== Chlamydomonas reinhardtii CHLRE_12g487100v5 – methionine--tRNA ligase ==

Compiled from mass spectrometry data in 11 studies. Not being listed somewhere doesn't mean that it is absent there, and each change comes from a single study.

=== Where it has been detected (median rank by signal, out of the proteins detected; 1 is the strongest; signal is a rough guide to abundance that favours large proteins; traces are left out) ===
- cultured cells [no. 1700 of 3100 (8 studies, middle half 1000 to 2200)]

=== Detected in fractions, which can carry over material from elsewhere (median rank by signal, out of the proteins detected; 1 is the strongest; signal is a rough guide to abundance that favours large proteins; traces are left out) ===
- cilia [no. 160 of 1100 (1 study)]

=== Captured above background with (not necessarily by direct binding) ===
- HA-tagged uL5 pull-down (chloramphenicol) vs untagged control pull-down — anti-HA pull-downs from Chlamydomonas reinhardtii cells — 7.4× (n=3)
- HA-tagged uS3 pull-down (chloramphenicol) vs wild-type untagged control pull-down — anti-HA pull-downs from Chlamydomonas reinhardtii cells — quantified only in uS3 chloramphenicol (n=3)
- uL5c-HA pull-down vs untagged control, both after 180 min at 40 °C — anti-HA pull-downs of plastid ribosomes (uL5c-HA) from Chlamydomonas reinhardtii CC-1690 cells vs anti-HA pull-downs from Chlamydomonas reinhardtii CC-1690 cells without HA-tagged protein — quantified only in L5-HA 180 min heat (n=3)